## Type II fibre protein changes after resistance training in human vastus lateralis

Pools of six pure fast-twitch (Type II) fibres were dissected from vastus lateralis biopsies of young men before and after 4 weeks of whole-body resistance training, three sessions a week. Proteins were measured by label-free DIA proteomics and compared within the same participants.

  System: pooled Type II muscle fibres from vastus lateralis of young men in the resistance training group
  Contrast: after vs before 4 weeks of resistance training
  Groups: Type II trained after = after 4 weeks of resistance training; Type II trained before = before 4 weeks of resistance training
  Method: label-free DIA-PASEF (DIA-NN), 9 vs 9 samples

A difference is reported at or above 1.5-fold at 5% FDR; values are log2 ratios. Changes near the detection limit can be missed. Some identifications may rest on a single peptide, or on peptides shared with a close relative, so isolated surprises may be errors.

Of 2161 proteins compared, 17 were higher and 1 lower in “Type II trained after” than in “Type II trained before”.

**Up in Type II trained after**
gene	description	log2 fold change	consistent replicates	q
ACTC1	Actin, alpha cardiac muscle 1	+2.1	8/9	0.03
MYBPH	Myosin-binding protein H	+1.2	9/9	0.03
MUSTN1	Musculoskeletal embryonic nuclear protein 1	+1.1	9/9	0.007
AKR1C3	Aldo-keto reductase family 1 member C3	+1.1	9/9	0.03
THY1	Thy-1 membrane glycoprotein	+1.1	7/7	0.03
ANKRD2	Ankyrin repeat domain-containing protein 2	+0.9	9/9	0.03
YBX1	Y-box-binding protein 1	+0.9	9/9	0.03
ALDH1B1	Aldehyde dehydrogenase X, mitochondrial	+0.9	8/9	0.03
AKR1C2	Aldo-keto reductase family 1 member C2	+0.9	9/9	0.03
DNAJA4	DnaJ homolog subfamily A member 4	+0.9	9/9	0.008
CSRP3	Cysteine and glycine-rich protein 3	+0.9	9/9	0.01
UCHL1	Ubiquitin carboxyl-terminal hydrolase isozyme L1	+0.8	8/9	0.03
XIRP1	Xin actin-binding repeat-containing protein 1	+0.7	9/9	0.04
KLHL40	Kelch-like protein 40	+0.7	9/9	0.03
ALDH1A2	Retinal dehydrogenase 2	+0.7	8/8	0.04
CORO1C	Coronin-1C	+0.7	8/9	0.04
VIM	Vimentin	+0.6	9/9	0.03

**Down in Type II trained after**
symbol	name	log2 fold change	consistent replicates	q
MYLK2	Myosin light chain kinase 2, skeletal/cardiac muscle	-0.6	9/9	0.03

The rises are dominated by proteins typical of growing or remodelling fibres: cardiac actin ACTC1, myosin-binding protein H, MUSTN1, ANKRD2, CSRP3, XIRP1 and KLHL40, which are often raised in regenerating or loaded muscle. THY1 and vimentin are mainly found in fibroblasts and other interstitial cells, so part of their increase may come from material adhering to the dissected fibres rather than from the fibres themselves.